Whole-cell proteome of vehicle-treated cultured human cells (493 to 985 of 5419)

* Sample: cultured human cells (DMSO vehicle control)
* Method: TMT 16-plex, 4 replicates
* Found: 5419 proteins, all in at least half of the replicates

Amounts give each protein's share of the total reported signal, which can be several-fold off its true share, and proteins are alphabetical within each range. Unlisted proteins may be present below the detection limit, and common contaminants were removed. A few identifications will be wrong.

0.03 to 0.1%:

| Symbol | Protein name |
| --- | --- |
| ACSL5 | Long-chain-fatty-acid--CoA ligase 5 |
| ANXA4 | Annexin A4 |
| AP2A2 | AP-2 complex subunit alpha-2 |
| APEX1 | DNA repair nuclease/redox regulator APEX1 |
| ATIC | Bifunctional purine biosynthesis protein ATIC |
| ATP1B1 | Sodium/potassium-transporting ATPase subunit beta-1 |
| CAD | Multifunctional protein CAD |
| CAPN1 | Calpain-1 catalytic subunit |
| CLSTN1 | Calsyntenin-1 |
| COPB1 | Coatomer subunit beta |
| COPB2 | Coatomer subunit beta' |
| COTL1 | Coactosin-like protein |
| DDX1 | ATP-dependent RNA helicase DDX1 |
| ECH1 | Delta(3,5)-Delta(2,4)-dienoyl-CoA isomerase, mitochondrial |
| EFTUD2 | 116 kDa U5 small nuclear ribonucleoprotein component |
| EIF3B | Eukaryotic translation initiation factor 3 subunit B |
| EIF4A3 | Eukaryotic initiation factor 4A-III |
| EIF5B | Eukaryotic translation initiation factor 5B |
| ERAP1 | Endoplasmic reticulum aminopeptidase 1 |
| ESYT1 | Extended synaptotagmin-1 |
| GDI1 | Rab GDP dissociation inhibitor alpha |
| GNAS | Guanine nucleotide-binding protein G(s) subunit alpha isoforms short |
| GOLGB1 | Golgin subfamily B member 1 |
| GSN | Gelsolin |
| HARS1 | Histidine--tRNA ligase, cytoplasmic |
| HDLBP | Vigilin |
| IARS2 | Isoleucine--tRNA ligase, mitochondrial |
| KARS1 | Lysine--tRNA ligase |
| KHDRBS1 | KH domain-containing, RNA-binding, signal transduction-associated protein 1 |
| LOXL2 | Lysyl oxidase homolog 2 |
| MAP4 | Microtubule-associated protein 4 |
| NAP1L1 | Nucleosome assembly protein 1-like 1 |
| NOLC1 | Nucleolar and coiled-body phosphoprotein 1 |
| NPEPPS | Puromycin-sensitive aminopeptidase |
| NSF | Vesicle-fusing ATPase |
| PCBP1 | Poly(rC)-binding protein 1 |
| PGAM4 | Probable phosphoglycerate mutase 4 |
| PKLR | Pyruvate kinase PKLR |
| PLOD3 | Multifunctional procollagen lysine hydroxylase and glycosyltransferase LH3 |
| PPIF | Peptidyl-prolyl cis-trans isomerase F, mitochondrial |
| PRMT5 | Protein arginine N-methyltransferase 5 |
| PSMB1 | Proteasome subunit beta type-1 |
| PSMC5 | 26S proteasome regulatory subunit 8 |
| PYCR2 | Pyrroline-5-carboxylate reductase 2 |
| QARS1 | Glutamine--tRNA ligase |
| RAB14 | Ras-related protein Rab-14 |
| RAN | GTP-binding nuclear protein Ran |
| RPS13 | Small ribosomal subunit protein uS15 |
| RPSA | Small ribosomal subunit protein uS2 |
| SET | Protein SET |
| SFXN1 | Sideroflexin-1 |
| SRPRA | Signal recognition particle receptor subunit alpha |
| SUCLG2 | Succinate--CoA ligase [GDP-forming] subunit beta, mitochondrial |
| SUPT16H | FACT complex subunit SPT16 |
| TAF15 | TATA-binding protein-associated factor 2N |
| THBS1 | Thrombospondin-1 |
| TMX3 | Protein disulfide-isomerase TMX3 |
| UBE2N | Ubiquitin-conjugating enzyme E2 N |
| UBE2V1 | Ubiquitin-conjugating enzyme E2 variant 1 |
| VAPB | Vesicle-associated membrane protein-associated protein B/C |
| VPS35 | Vacuolar protein sorting-associated protein 35 |
| WARS1 | Tryptophan--tRNA ligase, cytoplasmic |

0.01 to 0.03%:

| Gene | Protein name |
| --- | --- |
| AARS1 | Alanine--tRNA ligase, cytoplasmic |
| ACIN1 | Apoptotic chromatin condensation inducer in the nucleus |
| ACOT1 | Acyl-coenzyme A thioesterase 1 |
| ACOT9 | Acyl-coenzyme A thioesterase 9, mitochondrial |
| ACSL4 | Long-chain-fatty-acid--CoA ligase 4 |
| ACTN3 | Alpha-actinin-3 |
| ADAR | Double-stranded RNA-specific adenosine deaminase |
| ADGRE5 | Adhesion G protein-coupled receptor E5 |
| AFG3L2 | Mitochondrial inner membrane m-AAA protease component AFG3L2 |
| AGR2 | Anterior gradient protein 2 homolog |
| AGRN | Agrin |
| AHNAK2 | Protein AHNAK2 |
| AHSA1 | Activator of 90 kDa heat shock protein ATPase homolog 1 |
| AIFM1 | Apoptosis-inducing factor 1, mitochondrial |
| AKR1C1 | Aldo-keto reductase family 1 member C1 |
| AKR1C3 | Aldo-keto reductase family 1 member C3 |
| ALDH18A1 | Delta-1-pyrroline-5-carboxylate synthase |
| ALDH1B1 | Aldehyde dehydrogenase X, mitochondrial |
| ALDH7A1 | Alpha-aminoadipic semialdehyde dehydrogenase |
| ALDH9A1 | 4-trimethylaminobutyraldehyde dehydrogenase |
| ANP32A | Acidic leucine-rich nuclear phosphoprotein 32 family member A |
| ANXA11 | Annexin A11 |
| ANXA7 | Annexin A7 |
| AP1B1 | AP-1 complex subunit beta-1 |
| AP2M1 | AP-2 complex subunit mu |
| API5 | Apoptosis inhibitor 5 |
| ARHGEF2 | Rho guanine nucleotide exchange factor 2 |
| ARPC2 | Actin-related protein 2/3 complex subunit 2 |
| ARPC4 | Actin-related protein 2/3 complex subunit 4 |
| ARRB1 | Beta-arrestin-1 |
| ARRB2 | Beta-arrestin-2 |
| ASPH | Aspartyl/asparaginyl beta-hydroxylase |
| ATP1B3 | Sodium/potassium-transporting ATPase subunit beta-3 |
| ATP2B4 | Plasma membrane calcium-transporting ATPase 4 |
| ATP5F1C | ATP synthase F(1) complex subunit gamma, mitochondrial |
| ATP5IF1 | ATPase inhibitor, mitochondrial |
| AXL | Tyrosine-protein kinase receptor UFO |
| BLMH | Bleomycin hydrolase |
| BZW1 | eIF5-mimic protein 2 |
| CACYBP | Calcyclin-binding protein |
| CAND1 | Cullin-associated NEDD8-dissociated protein 1 |
| CAPG | Macrophage-capping protein |
| CAPNS1 | Calpain small subunit 1 |
| CAPRIN1 | Caprin-1 |
| CARS1 | Cysteine--tRNA ligase, cytoplasmic |
| CAST | Calpastatin |
| CAT | Catalase |
| CBR1 | Carbonyl reductase [NADPH] 1 |
| CCDC47 | PAT complex subunit CCDC47 |
| CCN1 | CCN family member 1 |
| CD151 | CD151 antigen |
| CD59 | CD59 glycoprotein |
| CD63 | CD63 antigen |
| CD74 | HLA class II histocompatibility antigen gamma chain |
| CD9 | CD9 antigen |
| CDC37 | Hsp90 co-chaperone Cdc37 |
| CDC42 | Cell division control protein 42 homolog |
| CDCP1 | CUB domain-containing protein 1 |
| CDK12 | Cyclin-dependent kinase 12 |
| CHD4 | Chromodomain-helicase-DNA-binding protein 4 |
| CKAP5 | Cytoskeleton-associated protein 5 |
| CKB | Creatine kinase B-type |
| CLIC4 | Chloride intracellular channel protein 4 |
| CLTA | Clathrin light chain A |
| CNBP | CCHC-type zinc finger nucleic acid binding protein |
| COLGALT1 | Procollagen galactosyltransferase 1 |
| COPA | Coatomer subunit alpha |
| COPG1 | Coatomer subunit gamma-1 |
| CORO1B | Coronin-1B |
| COX4I1 | Cytochrome c oxidase subunit 4 isoform 1, mitochondrial |
| CPD | Carboxypeptidase D |
| CPNE1 | Copine-1 |
| CPSF6 | Cleavage and polyadenylation specificity factor subunit 6 |
| CPT1A | Carnitine O-palmitoyltransferase 1, liver isoform |
| CSDE1 | Cold shock domain-containing protein E1 |
| CST4 | Cystatin-S |
| CSTF3 | Cleavage stimulation factor subunit 3 |
| CTBP1 | C-terminal-binding protein 1 |
| CTNNA1 | Catenin alpha-1 |
| CTSZ | Cathepsin Z |
| CUL4B | Cullin-4B |
| DAD1 | Dolichyl-diphosphooligosaccharide--protein glycosyltransferase subunit DAD1 |
| DCTN1 | Dynactin subunit 1 |
| DDX21 | Nucleolar RNA helicase 2 |
| DERL1 | Derlin-1 |
| DHRS7B | Dehydrogenase/reductase SDR family member 7B |
| DLAT | Dihydrolipoyllysine-residue acetyltransferase component of pyruvate dehydrogenase complex, mitochondrial |
| DNAJB1 | DnaJ homolog subfamily B member 1 |
| DNAJB11 | DnaJ homolog subfamily B member 11 |
| DNAJC8 | DnaJ homolog subfamily C member 8 |
| DNM2 | Dynamin-2 |
| DSTN | Destrin |
| DYSF | Dysferlin |
| ECE1 | Endothelin-converting enzyme 1 |
| EEF1B2 | Elongation factor 1-beta |
| EEF1E1 | Eukaryotic translation elongation factor 1 epsilon-1 |
| EIF2S2 | Eukaryotic translation initiation factor 2 subunit 2 |
| EIF2S3 | Eukaryotic translation initiation factor 2 subunit 3 |
| EIF3D | Eukaryotic translation initiation factor 3 subunit D |
| EIF3E | Eukaryotic translation initiation factor 3 subunit E |
| EIF3F | Eukaryotic translation initiation factor 3 subunit F |
| EIF3G | Eukaryotic translation initiation factor 3 subunit G |
| EIF3H | Eukaryotic translation initiation factor 3 subunit H |
| EIF3I | Eukaryotic translation initiation factor 3 subunit I |
| EIF4G2 | Eukaryotic translation initiation factor 4 gamma 2 |
| EIF4H | Eukaryotic translation initiation factor 4H |
| EIF6 | Eukaryotic translation initiation factor 6 |
| ELAVL1 | ELAV-like protein 1 |
| EMC1 | ER membrane protein complex subunit 1 |
| EMD | Emerin |
| ENO3 | Beta-enolase |
| EPB41L2 | Band 4.1-like protein 2 |
| EPHX1 | Epoxide hydrolase 1 |
| ERGIC3 | Endoplasmic reticulum-Golgi intermediate compartment protein 3 |
| ESYT2 | Extended synaptotagmin-2 |
| ETF1 | Eukaryotic peptide chain release factor subunit 1 |
| ETFB | Electron transfer flavoprotein subunit beta |
| FAM120A | Constitutive coactivator of PPAR-gamma-like protein 1 |
| FAM136A | Protein FAM136A |
| FARSB | Phenylalanine--tRNA ligase beta subunit |
| FEN1 | Flap endonuclease 1 |
| FKBP4 | Peptidyl-prolyl cis-trans isomerase FKBP4 |
| FMNL1 | Formin-like protein 1 |
| FUBP3 | Far upstream element-binding protein 3 |
| FXR1 | RNA-binding protein FXR1 |
| G3BP1 | Ras GTPase-activating protein-binding protein 1 |
| GALNT2 | Polypeptide N-acetylgalactosaminyltransferase 2 |
| GAR1 | H/ACA ribonucleoprotein complex subunit 1 |
| GART | Trifunctional purine biosynthetic protein adenosine-3 |
| GBA1 | Lysosomal acid glucosylceramidase |
| GCC2 | GRIP and coiled-coil domain-containing protein 2 |
| GET3 | ATPase GET3 |
| GFPT1 | Glutamine--fructose-6-phosphate aminotransferase [isomerizing] 1 |
| GHDC | GH3 domain-containing protein |
| GLS | Glutaminase kidney isoform, mitochondrial |
| GNAI3 | Guanine nucleotide-binding protein G(i) subunit alpha-3 |
| GNB1 | Guanine nucleotide-binding protein G(I)/G(S)/G(T) subunit beta-1 |
| GNB2 | Guanine nucleotide-binding protein G(I)/G(S)/G(T) subunit beta-2 |
| GNS | N-acetylglucosamine-6-sulfatase |
| GOLGA4 | Golgin subfamily A member 4 |
| GOPC | Golgi-associated PDZ and coiled-coil motif-containing protein |
| GOT1 | Aspartate aminotransferase, cytoplasmic |
| GSPT1 | Eukaryotic peptide chain release factor GTP-binding subunit ERF3A |
| GTPBP4 | GTP-binding protein 4 |
| H2BC20P | Putative histone H2B type 2-C |
| HEBP1 | Heme-binding protein 1 |
| HEXA | Beta-hexosaminidase subunit alpha |
| HEXB | Beta-hexosaminidase subunit beta |
| HIBCH | 3-hydroxyisobutyryl-CoA hydrolase, mitochondrial |
| HLA-B | HLA class I histocompatibility antigen, B alpha chain |
| HMGB1 | High mobility group protein B1 |
| HMGN2 | Non-histone chromosomal protein HMG-17 |
| HMOX2 | Heme oxygenase 2 |
| HNRNPF | Heterogeneous nuclear ribonucleoprotein F |
| HPCAL1 | Hippocalcin-like protein 1 |
| HPRT1 | Hypoxanthine-guanine phosphoribosyltransferase |
| HSD17B10 | 3-hydroxyacyl-CoA dehydrogenase type-2 |
| HSD17B12 | Very-long-chain 3-oxoacyl-CoA reductase |
| HSDL2 | Hydroxysteroid dehydrogenase-like protein 2 |
| HSPA4L | Heat shock 70 kDa protein 4L |
| HSPB1 | Heat shock protein beta-1 |
| ICAM1 | Intercellular adhesion molecule 1 |
| IDE | Insulin-degrading enzyme |
| IDH1 | Isocitrate dehydrogenase [NADP] cytoplasmic |
| IDH3A | Isocitrate dehydrogenase [NAD] subunit alpha, mitochondrial |
| IDH3B | Isocitrate dehydrogenase [NAD] subunit beta, mitochondrial |
| IGFBP4 | Insulin-like growth factor-binding protein 4 |
| IGFBP7 | Insulin-like growth factor-binding protein 7 |
| ILVBL | 2-hydroxyacyl-CoA lyase 2 |
| INF2 | Inverted formin-2 |
| IPO7 | Importin-7 |
| IVD | Isovaleryl-CoA dehydrogenase, mitochondrial |
| KHDRBS3 | KH domain-containing, RNA-binding, signal transduction-associated protein 3 |
| LAMA5 | Laminin subunit alpha-5 |
| LAMB2 | Laminin subunit beta-2 |
| LAMB3 | Laminin subunit beta-3 |
| LAMC2 | Laminin subunit gamma-2 |
| LAMP2 | Lysosome-associated membrane glycoprotein 2 |
| LAMTOR3 | Ragulator complex protein LAMTOR3 |
| LBR | Delta(14)-sterol reductase LBR |
| LDLR | Low-density lipoprotein receptor |
| LNPEP | Leucyl-cystinyl aminopeptidase |
| LONP1 | Lon protease homolog, mitochondrial |
| MAGT1 | Dolichyl-diphosphooligosaccharide--protein glycosyltransferase subunit MAGT1 |
| MAN2A1 | Alpha-mannosidase 2 |
| MAP1B | Microtubule-associated protein 1B |
| MAP2K1 | Dual specificity mitogen-activated protein kinase kinase 1 |
| MAPRE1 | Microtubule-associated protein RP/EB family member 1 |
| MARS1 | Methionine--tRNA ligase, cytoplasmic |
| MCCC2 | Methylcrotonoyl-CoA carboxylase beta chain, mitochondrial |
| MCM3 | DNA replication licensing factor MCM3 |
| MCM4 | DNA replication licensing factor MCM4 |
| MCM5 | DNA replication licensing factor MCM5 |
| MCM6 | DNA replication licensing factor MCM6 |
| MESD | LRP chaperone MESD |
| MIA3 | Transport and Golgi organization protein 1 homolog |
| MIF | Macrophage migration inhibitory factor |
| MKI67 | Proliferation marker protein Ki-67 |
| MMP14 | Matrix metalloproteinase-14 |
| MRPL11 | Large ribosomal subunit protein uL11m |
| MRPL19 | Large ribosomal subunit protein bL19m |
| MRPL3 | Large ribosomal subunit protein uL3m |
| MT-CO2 | Cytochrome c oxidase subunit 2 |
| MTA2 | Metastasis-associated protein MTA2 |
| MTCH2 | Mitochondrial carrier homolog 2 |
| MTDH | Protein LYRIC |
| MVP | Major vault protein |
| MYDGF | Myeloid-derived growth factor |
| MYH14 | Myosin-14 |
| MYL9 | Myosin regulatory light polypeptide 9 |
| MYO1B | Unconventional myosin-Ib |
| NASP | Nuclear autoantigenic sperm protein |
| NCLN | BOS complex subunit NCLN |
| NOMO1 | BOS complex subunit NOMO1 |
| NOMO3 | BOS complex subunit NOMO3 |
| NPC2 | NPC intracellular cholesterol transporter 2 |
| NRP1 | Neuropilin-1 |
| NUCB1 | Nucleobindin-1 |
| NUCKS1 | Nuclear ubiquitous casein and cyclin-dependent kinase substrate 1 |
| NUDC | Nuclear migration protein nudC |
| NUDT21 | Cleavage and polyadenylation specificity factor subunit 5 |
| NUP155 | Nuclear pore complex protein Nup155 |
| NUP93 | Nuclear pore complex protein Nup93 |
| OAT | Ornithine aminotransferase, mitochondrial |
| OLA1 | Obg-like ATPase 1 |
| OPA1 | Dynamin-like GTPase OPA1, mitochondrial |
| P4HA1 | Prolyl 4-hydroxylase subunit alpha-1 |
| P4HA2 | Prolyl 4-hydroxylase subunit alpha-2 |
| PAICS | Bifunctional phosphoribosylaminoimidazole carboxylase/phosphoribosylaminoimidazole succinocarboxamide synthetase |
| PALM2AKAP2 | PALM2-AKAP2 fusion protein |
| PARK7 | Parkinson disease protein 7 |
| PCBP3 | Poly(rC)-binding protein 3 |
| PCK2 | Phosphoenolpyruvate carboxykinase [GTP], mitochondrial |
| PCYOX1 | Prenylcysteine oxidase 1 |
| PDLIM7 | PDZ and LIM domain protein 7 |
| PFKL | ATP-dependent 6-phosphofructokinase, liver type |
| PGD | 6-phosphogluconate dehydrogenase, decarboxylating |
| PITRM1 | Presequence protease, mitochondrial |
| PLAT | Tissue-type plasminogen activator |
| PLAU | Urokinase-type plasminogen activator |
| PLBD2 | Putative phospholipase B-like 2 |
| PLIN3 | Perilipin-3 |
| PLOD1 | Procollagen-lysine,2-oxoglutarate 5-dioxygenase 1 |
| PLOD2 | Procollagen-lysine,2-oxoglutarate 5-dioxygenase 2 |
| PLS1 | Plastin-1 |
| PLXNB2 | Plexin-B2 |
| PML | Protein PML |
| PMPCB | Mitochondrial-processing peptidase subunit beta |
| PODXL | Podocalyxin |
| POR | NADPH--cytochrome P450 reductase |
| PPA1 | Inorganic pyrophosphatase |
| PPIL1 | Peptidyl-prolyl cis-trans isomerase-like 1 |
| PPM1G | Protein phosphatase 1G |
| PPP2R1A | Serine/threonine-protein phosphatase 2A 65 kDa regulatory subunit A alpha isoform |
| PRDX5 | Peroxiredoxin-5, mitochondrial |
| PRMT1 | Protein arginine N-methyltransferase 1 |
| PRPF19 | Pre-mRNA-processing factor 19 |
| PRPF8 | Pre-mRNA-processing-splicing factor 8 |
| PRPS1 | Ribose-phosphate pyrophosphokinase 1 |
| PRPS2 | Ribose-phosphate pyrophosphokinase 2 |
| PSAT1 | Phosphoserine aminotransferase |
| PSMA1 | Proteasome subunit alpha type-1 |
| PSMA2 | Proteasome subunit alpha type-2 |
| PSMA3 | Proteasome subunit alpha type-3 |
| PSMA4 | Proteasome subunit alpha type-4 |
| PSMB2 | Proteasome subunit beta type-2 |
| PSMB4 | Proteasome subunit beta type-4 |
| PSMB5 | Proteasome subunit beta type-5 |
| PSMB7 | Proteasome subunit beta type-7 |
| PSMC4 | 26S proteasome regulatory subunit 6B |
| PSMC6 | 26S proteasome regulatory subunit 10B |
| PSMD1 | 26S proteasome non-ATPase regulatory subunit 1 |
| PSMD11 | 26S proteasome non-ATPase regulatory subunit 11 |
| PSMD12 | 26S proteasome non-ATPase regulatory subunit 12 |
| PSMD6 | 26S proteasome non-ATPase regulatory subunit 6 |
| PSME1 | Proteasome activator complex subunit 1 |
| PTGES | Prostaglandin E synthase |
| PTGES3 | Prostaglandin E synthase 3 |
| PXDN | Peroxidasin homolog |
| PYGL | Glycogen phosphorylase, liver form |
| RAB21 | Ras-related protein Rab-21 |
| RAB2A | Ras-related protein Rab-2A |
| RAB2B | Ras-related protein Rab-2B |
| RAB3D | Ras-related protein Rab-3D |
| RAB5B | Ras-related protein Rab-5B |
| RAD23B | UV excision repair protein RAD23 homolog B |
| RAD50 | DNA repair protein RAD50 |
| RALA | Ras-related protein Ral-A |
| RANBP2 | E3 SUMO-protein ligase RanBP2 |
| RBBP4 | Histone-binding protein RBBP4 |
| RBBP7 | Histone-binding protein RBBP7 |
| RBM17 | Splicing factor 45 |
| RBM8A | RNA-binding protein 8A |
| RCC1 | Regulator of chromosome condensation |
| RDH11 | Retinol dehydrogenase 11 |
| RNH1 | Ribonuclease inhibitor |
| RPL10 | Large ribosomal subunit protein uL16 |
| RPL11 | Large ribosomal subunit protein uL5 |
| RPL12 | Large ribosomal subunit protein uL11 |
| RPL13A | Large ribosomal subunit protein uL13 |
| RPL14 | Large ribosomal subunit protein eL14 |
| RPL15 | Large ribosomal subunit protein eL15 |
| RPL18A | Large ribosomal subunit protein eL20 |
| RPL21 | Large ribosomal subunit protein eL21 |
| RPL23A | Large ribosomal subunit protein uL23 |
| RPL24 | Large ribosomal subunit protein eL24 |
| RPL27A | Large ribosomal subunit protein uL15 |
| RPL32 | Large ribosomal subunit protein eL32 |
| RPL38 | Large ribosomal subunit protein eL38 |
| RPL7 | Large ribosomal subunit protein uL30 |
| RPL7A | Large ribosomal subunit protein eL8 |
| RPS11 | Small ribosomal subunit protein uS17 |
| RPS14 | Small ribosomal subunit protein uS11 |
| RPS15A | Small ribosomal subunit protein uS8 |
| RPS17 | Small ribosomal subunit protein eS17 |
| RPS20 | Small ribosomal subunit protein uS10 |
| RPS21 | Small ribosomal subunit protein eS21 |
| RPS23 | Small ribosomal subunit protein uS12 |
| RPS24 | Small ribosomal subunit protein eS24 |
| RPS28 | Small ribosomal subunit protein eS28 |
| RTN4 | Reticulon-4 |
| RUVBL2 | RuvB-like 2 |
| SAFB | Scaffold attachment factor B1 |
| SAFB2 | Scaffold attachment factor B2 |
| SAMM50 | Sorting and assembly machinery component 50 homolog |
| SAR1A | Small COPII coat GTPase SAR1A |
| SAR1B | Small COPII coat GTPase SAR1B |
| SARNP | SAP domain-containing ribonucleoprotein |
| SARS1 | Serine--tRNA ligase, cytoplasmic |
| SART3 | Spliceosome associated factor 3, U4/U6 recycling protein |
| SBDS | Ribosome maturation protein SBDS |
| SCARB2 | Lysosome membrane protein 2 |
| SCFD1 | Sec1 family domain-containing protein 1 |
| SCP2 | Sterol carrier protein 2 |
| SDHB | Succinate dehydrogenase [ubiquinone] iron-sulfur subunit, mitochondrial |
| SEC11A | Signal peptidase complex catalytic subunit SEC11A |
| SEC22B | Vesicle-trafficking protein SEC22b |
| SEC61A1 | Protein transport protein Sec61 subunit alpha isoform 1 |
| SEC61B | Protein transport protein Sec61 subunit beta |
| SEMA7A | Semaphorin-7A |
| SEPTIN2 | Septin-2 |
| SEPTIN7 | Septin-7 |
| SEPTIN9 | Septin-9 |
| SERPINB1 | Leukocyte elastase inhibitor |
| SERPINB6 | Serpin B6 |
| SERPINE1 | Plasminogen activator inhibitor 1 |
| SF3A1 | Splicing factor 3A subunit 1 |
| SLC25A11 | Mitochondrial 2-oxoglutarate/malate carrier protein |
| SLC25A22 | Mitochondrial glutamate carrier 1 |
| SLC2A1 | Solute carrier family 2, facilitated glucose transporter member 1 |
| SMARCA4 | SWI/SNF-related matrix-associated actin-dependent regulator of chromatin subfamily A member 4 |
| SMARCA5 | SWI/SNF-related matrix-associated actin-dependent regulator of chromatin subfamily A member 5 |
| SMC1A | Structural maintenance of chromosomes protein 1A |
| SMC2 | Structural maintenance of chromosomes protein 2 |
| SMC3 | Structural maintenance of chromosomes protein 3 |
| SMU1 | WD40 repeat-containing protein SMU1 |
| SNRPA | U1 small nuclear ribonucleoprotein A |
| SNRPA1 | U2 small nuclear ribonucleoprotein A' |
| SNRPB | Small nuclear ribonucleoprotein-associated proteins B and B' |
| SNRPB2 | U2 small nuclear ribonucleoprotein B'' |
| SNRPD2 | Small nuclear ribonucleoprotein Sm D2 |
| SOAT1 | Sterol O-acyltransferase 1 |
| SOD1 | Superoxide dismutase [Cu-Zn] |
| SON | Protein SON |
| SPCS2 | Signal peptidase complex subunit 2 |
| SPTBN2 | Spectrin beta chain, non-erythrocytic 2 |
| SPTBN4 | Spectrin beta chain, non-erythrocytic 4 |
| SRP68 | Signal recognition particle subunit SRP68 |
| SRP72 | Signal recognition particle subunit SRP72 |
| SRRM2 | Serine/arginine repetitive matrix protein 2 |
| SRSF2 | Serine/arginine-rich splicing factor 2 |
| SRSF4 | Serine/arginine-rich splicing factor 4 |
| SRSF9 | Serine/arginine-rich splicing factor 9 |
| SSR1 | Translocon-associated protein subunit alpha |
| SSR3 | Translocon-associated protein subunit gamma |
| ST13 | Hsc70-interacting protein |
| STRBP | Spermatid perinuclear RNA-binding protein |
| SUCLA2 | Succinate--CoA ligase [ADP-forming] subunit beta, mitochondrial |
| SURF4 | Surfeit locus protein 4 |
| SYMPK | Symplekin |
| SYNGR2 | Synaptogyrin-2 |
| TAGLN2 | Transgelin-2 |
| TBCA | Tubulin-specific chaperone A |
| TBRG4 | FAST kinase domain-containing protein 4 |
| TCOF1 | Treacle protein |
| TFAM | Transcription factor A, mitochondrial |
| THEM6 | Protein THEM6 |
| THOC2 | THO complex subunit 2 |
| TIMM50 | Mitochondrial import inner membrane translocase subunit TIM50 |
| TIMP1 | Metalloproteinase inhibitor 1 |
| TLN2 | Talin-2 |
| TMED2 | Transmembrane emp24 domain-containing protein 2 |
| TMED4 | Transmembrane emp24 domain-containing protein 4 |
| TMED7 | Transmembrane emp24 domain-containing protein 7 |
| TMEM33 | Transmembrane protein 33 |
| TNC | Tenascin |
| TNPO1 | Transportin-1 |
| TOR1AIP1 | Torsin-1A-interacting protein 1 |
| TPP2 | Tripeptidyl-peptidase 2 |
| TRA2A | Transformer-2 protein homolog alpha |
| TRA2B | Transformer-2 protein homolog beta |
| TRIM25 | E3 ubiquitin/ISG15 ligase TRIM25 |
| TRIP10 | Cdc42-interacting protein 4 |
| TRIP11 | Thyroid receptor-interacting protein 11 |
| TSN | Translin |
| TST | Thiosulfate sulfurtransferase |
| TXN | Thioredoxin |
| TXNRD1 | Thioredoxin reductase 1, cytoplasmic |
| U2AF1 | Splicing factor U2AF 35 kDa subunit |
| U2AF2 | Splicing factor U2AF 65 kDa subunit |
| U2SURP | U2 snRNP-associated SURP motif-containing protein |
| UBE2V2 | Ubiquitin-conjugating enzyme E2 variant 2 |
| UFL1 | E3 UFM1-protein ligase 1 |
| UGP2 | UTP--glucose-1-phosphate uridylyltransferase |
| UQCRQ | Cytochrome b-c1 complex subunit 8 |
| USO1 | General vesicular transport factor p115 |
| USP14 | Ubiquitin carboxyl-terminal hydrolase 14 |
| USP5 | Ubiquitin carboxyl-terminal hydrolase 5 |
| UTRN | Utrophin |
| VARS1 | Valine--tRNA ligase |
| VAT1 | Synaptic vesicle membrane protein VAT-1 homolog |
| WDR11 | WD repeat-containing protein 11 |
| XPO1 | Exportin-1 |
| XRN2 | 5'-3' exoribonuclease 2 |
| YARS1 | Tyrosine--tRNA ligase, cytoplasmic |
| YARS2 | Tyrosine--tRNA ligase, mitochondrial |
| YBX1 | Y-box-binding protein 1 |
| YBX3 | Y-box-binding protein 3 |
| YLPM1 | YLP motif-containing protein 1 |
| ZFR | Zinc finger RNA-binding protein |
| ZNF185 | Zinc finger protein 185 |